Staphylococcus aureus Surface protein F (sasF) [Q2FUW9]

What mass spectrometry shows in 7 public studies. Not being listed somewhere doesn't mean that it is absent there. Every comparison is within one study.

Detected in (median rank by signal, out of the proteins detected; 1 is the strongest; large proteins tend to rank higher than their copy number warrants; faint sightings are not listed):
• cultured cells [rank 820 of 1600 (3 studies, 800 to 850)]

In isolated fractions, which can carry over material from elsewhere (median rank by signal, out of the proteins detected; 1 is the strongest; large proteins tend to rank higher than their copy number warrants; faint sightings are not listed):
• cultured cells, cell surface [rank 23 of 750 (1 study)]
• cultured cells, culture medium [rank 130 of 590 (1 study)]

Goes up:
• stationary phase vs exponential phase, in Staphylococcus aureus NCTC8325 cultures in Mueller-Hinton broth: 5.5× (n=4)
• TiO2 nanotube surface vs plain 3D-printed titanium surface, in Staphylococcus aureus NCTC 8325 bacteria adhered to 3D-printed Ti-6Al-4V ELI surfaces for 8 h: 1.8× (n=3)

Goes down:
• monensin-resistant mutant 2 vs susceptible parent strain, in Staphylococcus aureus USA300 JE2 strains grown in Mueller-Hinton broth: 1.3× (n=2)
• SS1045B (0.5 uM, 18 h) vs DMSO vehicle, in culture supernatant (secretome) of methicillin-resistant Staphylococcus aureus MRSA-1369 grown in chemically defined medium: 1.7× (n=3)